Sus scrofa PTRH2, Aminoacyl-tRNA hydrolase [F1S227]

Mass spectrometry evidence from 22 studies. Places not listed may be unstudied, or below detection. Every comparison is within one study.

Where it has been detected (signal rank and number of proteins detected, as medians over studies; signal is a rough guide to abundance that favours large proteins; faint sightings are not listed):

- sperm: #320 of 1700 (1 study)
- pancreatic ductal organoids: #780 of 8300 (1 study)
- sperm: #430 of 1800 (1 study)
- pancreas: #1200 of 6500 (2 studies, 580 to 1800)
- proximal colon: #970 of 3500 (1 study)
- distal colon: #1000 of 3200 (1 study)
- IPEC-J2 cells (Sus scrofa with Salmonella enterica): #830 of 2100 (1 study)
- liver: #1500 of 5600 (1 study)
- IPEC-J2 cells: #890 of 2000 (1 study)
- oocytes: #850 of 1700 (1 study)
- left ventricle: #1400 of 5000 (1 study)
- duodenum: #1300 of 3500 (1 study)
- granulosa cells: #1400 of 3700 (2 studies, 1200 to 1500)
- left atrium: #1700 of 5200 (1 study)
- pituitary gland: #1900 of 6400 (1 study)
- right atrium: #1700 of 5200 (1 study)
- right ventricle: #1700 of 5000 (1 study)
- heart left ventricle: #1500 of 3500 (1 study)
- lung: #2000 of 6100 (1 study)
- anterior pituitary cells: #2200 of 6400 (1 study)
- vocal fold: #1100 of 1600 (1 study)
- breast: #1300 of 2200 (1 study)
- endometrium: #2300 of 5100 (1 study)
- jejunum: #1900 of 3500 (1 study)
- ileum: #2000 of 3300 (1 study)
- longissimus dorsi muscle: #2800 of 5100 (1 study)
- lung: #2900 of 4600 (1 study)
- caudate nucleus: #3100 of 5100 (1 study)